PC P-16:0_18:1

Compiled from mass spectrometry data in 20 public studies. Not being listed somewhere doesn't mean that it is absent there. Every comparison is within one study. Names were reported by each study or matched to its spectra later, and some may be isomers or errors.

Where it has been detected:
blood plasma (Mus musculus) [5 studies]
blood plasma (Homo sapiens) [2 studies]
right ventricle (Ovis aries) [2 studies]
blood serum (Homo sapiens) [1 study]
dedifferentiated liposarcoma cells (Homo sapiens) [1 study]
aortic valve (Homo sapiens) [1 study]
U2OS cells (Homo sapiens) [1 study]
HT-1080 cells (Homo sapiens) [1 study]
cecal contents (Mus musculus) [1 study]
cecal contents (Mus musculus with Clostridioides difficile) [1 study]
heart (Mus musculus) [1 study]
feces (Mus musculus) [1 study]
ear skin (Mus musculus) [1 study]
heart ventricle (Mus musculus) [1 study]

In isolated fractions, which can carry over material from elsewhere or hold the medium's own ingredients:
skeletal muscle, mitochondria (Homo sapiens) [1 study]
kidney cortex, mitochondria (Rattus norvegicus) [1 study]

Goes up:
adipose tissue of wild-caught male Mozambique tilapia from Loskop Dam | pansteatitis vs healthy, in males | 12× (n=9)
plasma of wild male Mozambique tilapia | pansteatitis-affected vs healthy, in males | 3× (n=13)
cecal content of cefoperazone-treated adult C57BL/6 mice | 30 h after C. difficile challenge vs before challenge | 3.7× (n=7)
ventricles of 26-week-old female mice | dilated cardiomyopathy vs non-transgenic, both on standard chow | 3.2× (n=8)
ventricles of 26-week-old female mice | alkylglycerol diet vs standard chow, in non-transgenic mice | 1.6× (n=11)
ventricles of 26-week-old male mice | dilated cardiomyopathy vs non-transgenic, both on standard chow | 3.2× (n=7)
ventricles of 26-week-old male mice | alkylglycerol diet vs standard chow, in dilated cardiomyopathy | 1.7× (n=8)
ventricles of 26-week-old male mice | alkylglycerol diet vs standard chow, in non-transgenic mice | 1.5× (n=7)
ventricles of approximately 20-week-old female FVB/N mice | caPI3K transgene (homozygous) vs non-transgenic, females | 2× (n=12)
ventricles of approximately 20-week-old female FVB/N mice | caPI3K transgene (heterozygous) vs non-transgenic, females | 1.8× (n=9)
ventricles of approximately 20-week-old male FVB/N mice | caPI3K transgene (homozygous) vs non-transgenic, males | 2.2× (n=8)
ventricles of approximately 20-week-old male FVB/N mice | caPI3K transgene (heterozygous) vs non-transgenic, males | 1.6× (n=9)

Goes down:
atria of approximately 20-week-old female FVB/N mice | dnPI3K transgene (homozygous) vs non-transgenic, females | 1.5× (n=10)
EDTA blood plasma of 10-month-old male db/db mice vs EDTA blood plasma of 10-month-old male db/m mice | db/db diabetic vs db/m control, both at daytime (ZT5) | 2.4× (n=4)
EDTA blood plasma of 10-month-old male db/db mice vs EDTA blood plasma of 10-month-old male db/m mice | db/db diabetic vs db/m control, both at night (ZT17) | 5.9× (n=3)
blood plasma of adult male FVB/NJ mice | streptozotocin-induced diabetes (16 weeks) vs non-diabetic vehicle | 1.9× (n=6)
ear skin of mice at 10 weeks of age | Spade vs wild type at 10 weeks | 2.4× (n=3)
ventricles of approximately 20-week-old female FVB/N mice | dnPI3K transgene (homozygous) vs non-transgenic, females | 2.2× (n=11)
ventricles of approximately 20-week-old female FVB/N mice | dnPI3K transgene (heterozygous) vs non-transgenic, females | 2× (n=10)
ventricles of approximately 20-week-old male FVB/N mice | dnPI3K transgene (homozygous) vs non-transgenic, males | 2.3× (n=7)
ventricles of approximately 20-week-old male FVB/N mice | dnPI3K transgene (heterozygous) vs non-transgenic, males | 2× (n=10)